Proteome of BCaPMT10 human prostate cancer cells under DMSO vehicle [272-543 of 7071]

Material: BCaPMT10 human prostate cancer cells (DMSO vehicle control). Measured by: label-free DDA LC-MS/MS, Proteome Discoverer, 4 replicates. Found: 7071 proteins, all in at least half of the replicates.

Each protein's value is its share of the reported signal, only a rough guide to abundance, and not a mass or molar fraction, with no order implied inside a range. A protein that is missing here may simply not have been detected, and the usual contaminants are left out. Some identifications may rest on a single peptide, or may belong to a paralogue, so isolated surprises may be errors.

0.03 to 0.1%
ABCD3 (ATP-binding cassette sub-family D member 3); ACADVL (Very long-chain specific acyl-CoA dehydrogenase, mitochondrial); ACAT1 (Acetyl-CoA acetyltransferase, mitochondrial); ADAR (Double-stranded RNA-specific adenosine deaminase); AIFM1 (Apoptosis-inducing factor 1, mitochondrial); ALYREF (THO complex subunit 4); AP2A1 (AP-2 complex subunit alpha-1); AP2B1 (AP-2 complex subunit beta); APMAP (Adipocyte plasma membrane-associated protein); ASPH (Aspartyl/asparaginyl beta-hydroxylase); ATAD3A (ATPase family AAA domain-containing protein 3A); ATP12A (Potassium-transporting ATPase alpha chain 2).
ATP1B3 (Sodium/potassium-transporting ATPase subunit beta-3); ATP2A3 (Sarcoplasmic/endoplasmic reticulum calcium ATPase 3); ATP5F1C (ATP synthase F(1) complex subunit gamma, mitochondrial); ATP5PO (ATP synthase peripheral stalk subunit OSCP, mitochondrial); BAG6 (Large proline-rich protein BAG6); BASP1 (Brain acid soluble protein 1); BCLAF1 (Bcl-2-associated transcription factor 1); BSG (Basigin); C1QBP (Complement component 1 Q subcomponent-binding protein, mitochondrial); CALU (Calumenin); CAND1 (Cullin-associated NEDD8-dissociated protein 1); CBX3 (Chromobox protein homolog 3).
CCAR2 (Cell cycle and apoptosis regulator protein 2); CCT3 (T-complex protein 1 subunit gamma); CCT4 (T-complex protein 1 subunit delta); CCT6A (T-complex protein 1 subunit zeta); CCT7 (T-complex protein 1 subunit eta); CCT8 (T-complex protein 1 subunit theta); CDC5L (Cell division cycle 5-like protein); CEBPA (CCAAT/enhancer-binding protein alpha); CHD4 (Chromodomain-helicase-DNA-binding protein 4); CLTCL1 (Clathrin heavy chain 2); CNPY2 (Protein canopy homolog 2); COPA (Coatomer subunit alpha).
COPB1 (Coatomer subunit beta); COPB2 (Coatomer subunit beta'); COPG1 (Coatomer subunit gamma-1); COPS7B (COP9 signalosome complex subunit 7b); CORO1C (Coronin-1C); COX5A (Cytochrome c oxidase subunit 5A, mitochondrial); CPT1A (Carnitine O-palmitoyltransferase 1, liver isoform); CPT2 (Carnitine O-palmitoyltransferase 2, mitochondrial); CSTF3 (Cleavage stimulation factor subunit 3); CTNND1 (Catenin delta-1); CTSD (Cathepsin D); CTTN (Src substrate cortactin).
CYRIA (CYFIP-related Rac1 interactor A); CYRIB (CYFIP-related Rac1 interactor B); DARS1 (Aspartate--tRNA ligase, cytoplasmic); DDB1 (DNA damage-binding protein 1); DDX17 (Probable ATP-dependent RNA helicase DDX17); DDX3X (ATP-dependent RNA helicase DDX3X); DHRS7 (Dehydrogenase/reductase SDR family member 7); DIAPH1 (Protein diaphanous homolog 1); DKC1 (H/ACA ribonucleoprotein complex subunit DKC1); DLAT (Dihydrolipoyllysine-residue acetyltransferase component of pyruvate dehydrogenase complex, mitochondrial); DLD (Dihydrolipoyl dehydrogenase, mitochondrial); DLST (Dihydrolipoyllysine-residue succinyltransferase component of 2-oxoglutarate dehydrogenase complex, mitochondrial).
DNAJB11 (DnaJ homolog subfamily B member 11); DUSP8 (Dual specificity protein phosphatase 8); DYNC1H1 (Cytoplasmic dynein 1 heavy chain 1); EEF1B2 (Elongation factor 1-beta); EEF1D (Elongation factor 1-delta); EFEMP1 (EGF-containing fibulin-like extracellular matrix protein 1); EGFR (Epidermal growth factor receptor); EIF2S2 (Eukaryotic translation initiation factor 2 subunit 2); EIF3A (Eukaryotic translation initiation factor 3 subunit A); EIF4A3 (Eukaryotic initiation factor 4A-III); EIF4G1 (Eukaryotic translation initiation factor 4 gamma 1); EIF5A (Eukaryotic translation initiation factor 5A-1).
ELAVL1 (ELAV-like protein 1); EMC1 (ER membrane protein complex subunit 1); EPRS1 (Bifunctional glutamate/proline--tRNA ligase); ERP29 (Endoplasmic reticulum resident protein 29); ESYT1 (Extended synaptotagmin-1); ETFB (Electron transfer flavoprotein subunit beta); EZR (Ezrin); F3 (Tissue factor); FBL (rRNA 2'-O-methyltransferase fibrillarin); FBLN1 (Fibulin-1); FKBP10 (Peptidyl-prolyl cis-trans isomerase FKBP10); FSCN1 (Fascin).
FUBP1 (Far upstream element-binding protein 1); G6PD (Glucose-6-phosphate 1-dehydrogenase); GALNT2 (Polypeptide N-acetylgalactosaminyltransferase 2); GFM1 (Elongation factor G, mitochondrial); GLG1 (Golgi apparatus protein 1); GMPS (GMP synthase [glutamine-hydrolyzing]); GNAI3 (Guanine nucleotide-binding protein G(i) subunit alpha-3); GOLGB1 (Golgin subfamily B member 1); GRPEL1 (GrpE protein homolog 1, mitochondrial); GSTP1 (Glutathione S-transferase P); H1-0 (Histone H1.0); H2AZ2 (Histone H2A.V).
HDLBP (Vigilin); HEATR1 (HEAT repeat-containing protein 1); HK1 (Hexokinase-1); HLA-A (HLA class I histocompatibility antigen, A alpha chain); HMGA1 (High mobility group protein HMG-I/HMG-Y); HMGB1 (High mobility group protein B1); HNRNPA0 (Heterogeneous nuclear ribonucleoprotein A0); HNRNPF (Heterogeneous nuclear ribonucleoprotein F); HSD17B4 (Peroxisomal multifunctional enzyme type 2); HSPA4 (Heat shock 70 kDa protein 4); IDH2 (Isocitrate dehydrogenase [NADP], mitochondrial); IDH3A (Isocitrate dehydrogenase [NAD] subunit alpha, mitochondrial).
IGFBP3 (Insulin-like growth factor-binding protein 3); IQGAP1 (Ras GTPase-activating-like protein IQGAP1); ITGB1 (Integrin beta-1); KARS1 (Lysine--tRNA ligase); KHDRBS1 (KH domain-containing, RNA-binding, signal transduction-associated protein 1); KMT2A (Histone-lysine N-methyltransferase 2A); LBR (Delta(14)-sterol reductase LBR); LGALS1 (Galectin-1); LIMA1 (LIM domain and actin-binding protein 1); LMAN1 (Protein ERGIC-53); LMAN2 (Vesicular integral-membrane protein VIP36); LRRC59 (Leucine-rich repeat-containing protein 59).
MACROH2A1 (Core histone macro-H2A.1); MANF (Mesencephalic astrocyte-derived neurotrophic factor); MCAM (Cell surface glycoprotein MUC18); MCCC2 (Methylcrotonoyl-CoA carboxylase beta chain, mitochondrial); MCM2 (DNA replication licensing factor MCM2); MCM3 (DNA replication licensing factor MCM3); MCM4 (DNA replication licensing factor MCM4); MCM6 (DNA replication licensing factor MCM6); MCM7 (DNA replication licensing factor MCM7); MKI67 (Proliferation marker protein Ki-67); MSN (Moesin); MT-CO2 (Cytochrome c oxidase subunit 2).
MTDH (Protein LYRIC); NAT10 (RNA cytidine acetyltransferase); NME1 (Nucleoside diphosphate kinase A); NME2 (Nucleoside diphosphate kinase B); NOMO2 (BOS complex subunit NOMO2); NOMO3 (BOS complex subunit NOMO3); NOP2 (28S rRNA (cytosine(4447)-C(5))-methyltransferase); NOP56 (Nucleolar protein 56); NOP58 (Nucleolar protein 58); NUP93 (Nuclear pore complex protein Nup93); NUP98 (Nuclear pore complex protein Nup98-Nup96); OPA1 (Dynamin-like GTPase OPA1, mitochondrial).
PA2G4 (Proliferation-associated protein 2G4); PAK1 (Serine/threonine-protein kinase PAK 1); PCBP1 (Poly(rC)-binding protein 1); PCK2 (Phosphoenolpyruvate carboxykinase [GTP], mitochondrial); PCNA (Proliferating cell nuclear antigen); PDCD11 (Protein RRP5 homolog); PGRMC1 (Membrane-associated progesterone receptor component 1); PKP3 (Plakophilin-3); PLS3 (Plastin-3); PNN (Pinin); PNPT1 (Polyribonucleotide nucleotidyltransferase 1, mitochondrial); POFUT1 (GDP-fucose protein O-fucosyltransferase 1).
PPIA (Peptidyl-prolyl cis-trans isomerase A); PPP1CB (Serine/threonine-protein phosphatase PP1-beta catalytic subunit); PPP6R2 (Serine/threonine-protein phosphatase 6 regulatory subunit 2); PRDX4 (Peroxiredoxin-4); PSAP (Prosaposin); PSMA1 (Proteasome subunit alpha type-1); PSMC1 (26S proteasome regulatory subunit 4); PSMD1 (26S proteasome non-ATPase regulatory subunit 1); PSMD2 (26S proteasome non-ATPase regulatory subunit 2); PTGFRN (Prostaglandin F2 receptor negative regulator); PTMA (Prothymosin alpha); RAB11B (Ras-related protein Rab-11B).
RAB15 (Ras-related protein Rab-15); RAB2A (Ras-related protein Rab-2A); RAB5C (Ras-related protein Rab-5C); RAB6A (Ras-related protein Rab-6A); RANBP2 (E3 SUMO-protein ligase RanBP2); RANGAP1 (Ran GTPase-activating protein 1); RAP1A (Ras-related protein Rap-1A); RARS1 (Arginine--tRNA ligase, cytoplasmic); RBBP4 (Histone-binding protein RBBP4); RBM25 (RNA-binding protein 25); RBM4 (RNA-binding protein 4); RCN1 (Reticulocalbin-1).
RHOA (Transforming protein RhoA); RNF213 (E3 ubiquitin-protein ligase RNF213); RPL10 (Large ribosomal subunit protein uL16); RPL10A (Large ribosomal subunit protein uL1); RPL11 (Large ribosomal subunit protein uL5); RPL15 (Large ribosomal subunit protein eL15); RPL17 (Large ribosomal subunit protein uL22); RPL19 (Large ribosomal subunit protein eL19); RPL21 (Large ribosomal subunit protein eL21); RPL23 (Large ribosomal subunit protein uL14); RPL23A (Large ribosomal subunit protein uL23); RPL24 (Large ribosomal subunit protein eL24).
RPL26 (Large ribosomal subunit protein uL24); RPL27 (Large ribosomal subunit protein eL27); RPL27A (Large ribosomal subunit protein uL15); RPL28 (Large ribosomal subunit protein eL28); RPL30 (Large ribosomal subunit protein eL30); RPL31 (Large ribosomal subunit protein eL31); RPL32 (Large ribosomal subunit protein eL32); RPL35A (Large ribosomal subunit protein eL33); RPL7 (Large ribosomal subunit protein uL30); RPL7A (Large ribosomal subunit protein eL8); RPLP0P6 (Putative ribosomal protein uL10-like); RPS11 (Small ribosomal subunit protein uS17).
RPS13 (Small ribosomal subunit protein uS15); RPS14 (Small ribosomal subunit protein uS11); RPS17 (Small ribosomal subunit protein eS17); RPS18 (Small ribosomal subunit protein uS13); RPS25 (Small ribosomal subunit protein eS25); RPS5 (Small ribosomal subunit protein uS7); RPS6 (Small ribosomal subunit protein eS6); RPS8 (Small ribosomal subunit protein eS8); RRP12 (RRP12-like protein); RRP1B (Ribosomal RNA processing protein 1 homolog B); RSL1D1 (Ribosomal L1 domain-containing protein 1); RUVBL1 (RuvB-like 1).
S100A10 (Protein S100-A10); S100A2 (Protein S100-A2); SART1 (U4/U6.U5 tri-snRNP-associated protein 1); SEC61A1 (Protein transport protein Sec61 subunit alpha isoform 1); SERBP1 (SERPINE1 mRNA-binding protein 1); SET (Protein SET); SETSIP (Protein SETSIP); SF3A1 (Splicing factor 3A subunit 1); SF3A3 (Splicing factor 3A subunit 3); SFN (14-3-3 protein sigma); SFXN1 (Sideroflexin-1); SLC25A24 (Mitochondrial adenyl nucleotide antiporter SLC25A24).
SMARCA5 (SWI/SNF-related matrix-associated actin-dependent regulator of chromatin subfamily A member 5); SMC1A (Structural maintenance of chromosomes protein 1A); SMC3 (Structural maintenance of chromosomes protein 3); SNRNP70 (U1 small nuclear ribonucleoprotein 70 kDa); SNRPB (Small nuclear ribonucleoprotein-associated proteins B and B'); SNRPD2 (Small nuclear ribonucleoprotein Sm D2); SNRPD3 (Small nuclear ribonucleoprotein Sm D3); SPCS2 (Signal peptidase complex subunit 2); SQOR (Sulfide:quinone oxidoreductase, mitochondrial); SRSF2 (Serine/arginine-rich splicing factor 2); SSBP1 (Single-stranded DNA-binding protein, mitochondrial); SSR4 (Translocon-associated protein subunit delta).
SSRP1 (FACT complex subunit SSRP1); STIP1 (Stress-induced-phosphoprotein 1); STT3A (Dolichyl-diphosphooligosaccharide--protein glycosyltransferase subunit STT3A); SUCLG2 (Succinate--CoA ligase [GDP-forming] subunit beta, mitochondrial); SUPT16H (FACT complex subunit SPT16); TACSTD2 (Tumor-associated calcium signal transducer 2); TAGLN2 (Transgelin-2); TALDO1 (Transaldolase); TCOF1 (Treacle protein); TCP1 (T-complex protein 1 subunit alpha); TFAM (Transcription factor A, mitochondrial); TGFBI (Transforming growth factor-beta-induced protein ig-h3).
THBS1 (Thrombospondin-1); THRAP3 (Thyroid hormone receptor-associated protein 3); TM9SF4 (Transmembrane 9 superfamily member 4); TMED10 (Transmembrane emp24 domain-containing protein 10); TMEM43 (Transmembrane protein 43); TMPO (Lamina-associated polypeptide 2, isoform alpha); TMX1 (Thioredoxin-related transmembrane protein 1); TOMM70 (Mitochondrial import receptor subunit TOM70); TPM4 (Tropomyosin alpha-4 chain); TRMT10C (tRNA methyltransferase 10 homolog C); TXN (Thioredoxin); TXNDC12 (Thioredoxin domain-containing protein 12).
U2AF2 (Splicing factor U2AF 65 kDa subunit); UBE4A (Ubiquitin conjugation factor E4 A); UGGT1 (UDP-glucose:glycoprotein glucosyltransferase 1); VAPA (Vesicle-associated membrane protein-associated protein A); VAPB (Vesicle-associated membrane protein-associated protein B/C); VDAC3 (Non-selective voltage-gated ion channel VDAC3); YBX1 (Y-box-binding protein 1); ZNF143 (Zinc finger protein 143).